carnitine O-acetyltransferase isoform X1 (XP_020933449.1) in Sus scrofa

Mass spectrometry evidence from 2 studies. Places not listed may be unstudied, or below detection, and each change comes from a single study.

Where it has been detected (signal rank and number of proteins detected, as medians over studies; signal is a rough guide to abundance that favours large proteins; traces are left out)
skeletal muscle (thigh)	rank 280 of 1700 (1 study)
skeletal muscle (upper arm)	rank 300 of 1600 (1 study)
heart	rank 270 of 1300 (2 studies, 250 to 280)
biceps femoris muscle	rank 320 of 910 (1 study)
triceps brachii muscle	rank 400 of 950 (1 study)
skeletal muscle	rank 590 of 1800 (2 studies, 480 to 700)

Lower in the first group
skeletal muscle of domestic pigs | DMD exon 52 deletion vs wild type, younger than 1 week | 2× (n=4)